BUB3 (Mitotic checkpoint protein BUB3) in Equus caballus

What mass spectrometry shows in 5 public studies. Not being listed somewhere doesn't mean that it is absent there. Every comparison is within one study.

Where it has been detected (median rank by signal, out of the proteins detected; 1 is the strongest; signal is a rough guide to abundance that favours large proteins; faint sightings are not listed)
* common digital extensor tendon — rank 1000 of 3800 (1 study)
* superficial digital flexor tendon — rank 1100 of 4600 (1 study)
* articular cartilage — rank 970 of 3000 (1 study)
* deep digital flexor tendon — rank 1100 of 3900 (1 study)
* endometrium — rank 820 of 2000 (1 study)
* myofibroblasts — rank 1500 of 3200 (1 study)
* right ventricle — rank 2400 of 4600 (1 study)
* right atrium — rank 2500 of 4800 (1 study)
* left atrium — rank 2500 of 4500 (1 study)
* left ventricle — rank 2500 of 4500 (1 study)